Metabolites in untreated trophozoite-stage Plasmodium falciparum-infected red blood cells

Trophozoite-stage Plasmodium falciparum-infected red blood cells were purified from culture on a magnetic (MACS) column and extracted with cold methanol. Polar metabolites were measured by reversed-phase liquid chromatography–mass spectrometry in negative ion mode. Whole infected cells were analysed, so host erythrocyte and parasite metabolites are both present.

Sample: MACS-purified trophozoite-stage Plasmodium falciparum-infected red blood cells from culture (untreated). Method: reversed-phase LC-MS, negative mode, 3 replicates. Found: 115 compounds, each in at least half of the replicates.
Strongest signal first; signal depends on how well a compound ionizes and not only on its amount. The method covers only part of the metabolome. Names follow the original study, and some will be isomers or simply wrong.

  Glutamic acid
  2,3-Bisphosphoglyceric acid
  Lactic acid
  Aspartic acid
  Leucine
  Glutathione disulfide
  Glutathione
  N-Carbamoylaspartic acid
  Isoleucine
  Cytidine
  Pro-Asp
  GABA
  Glutamine
  Phenylalanine
  NAD+
  Valine
  Tyrosine
  Malic acid
  Glycerol 3-phosphate
  Hexose phosphate
  Hypoxanthine
  Phosphoenolpyruvic acid
  UDP-glucose
  4-Phosphopantothenic acid
  NADP+
  CDP-ethanolamine
  Succinic acid or Methylmalonic acid
  Pipecolic acid
  Fructose 1,6-bisphosphate
  UDP-N-acetylglucosamine
  Hexose
  Asparagine
  IMP
  Proline
  dGDP or ADP
  Ribose 5-phosphate
  UMP
  6-Phosphogluconic acid
  Asp-Leu-His
  Pro-Glu
  Methionine
  2-Oxoglutaric acid
  Gluconic acid
  Maleic acid
  Serine
  Sedoheptulose 1-phosphate or Sedoheptulose 7-phosphate
  Pyruvic acid
  dGMP or AMP
  3-Phosphoglyceric acid
  N-Acetylglutamic acid
  Threonine or Homoserine
  Ribose phosphate
  Tryptophan
  S-Adenosylhomocysteine
  Lysine
  3-Hydroxybutyric acid
  Histidine
  CDP-choline
  Dihydroorotic acid
  Ser-Asp
  GMP
  NADPH
  Fumaric acid
  Pro-Val-Asn-Phe
  Thiamine
  Val-Asp
  Alanine or Sarcosine
  Pro-Glu-Glu
  N-Acetylalanine
  Sedoheptulose 1,7-bisphosphate
  Asp-Leu-Ser
  Dihydroxyacetone phosphate
  Citramalic acid
  Acetyllysine
  Guanine
  Orotic acid
  Pyridoxine
  UDP-glucuronic acid
  N-Acetylornithine
  Gluconolactone
  Folic acid
  CMP
  ADP-glucose
  Inosine
  Octulose bisphosphate
  His-Val-Asp-Asp
  Pyrophosphate
  Pro-Glu-Glu-Lys
  Leu-Asp
  Ribulose 5-phosphate
  N-Acetylaspartic acid
  Taurine
  XMP
  Acetylglycine
  FAD
  Pantothenic acid
  4-Pyridoxic acid
  N-Acetylglucosamine 1-phosphate or N-Acetylglucosamine 6-phosphate
  Indole
  dCMP
  Ser-Asp-Leu
  Octulose phosphate
  Argininosuccinic acid
  Nicotinic acid
  NADH
  Orotidine 5'-monophosphate
  dGTP or ATP
  Thymidine
  Riboflavin
  5'-Methylthioadenosine
  cAMP
  dTMP
  Acetyl-CoA
  Xanthosine
  dAMP

Glutamic acid dominates, and the erythrocyte metabolite 2,3-bisphosphoglyceric acid ranks second, reflecting the host red cell. Glutathione and its disulfide are also prominent.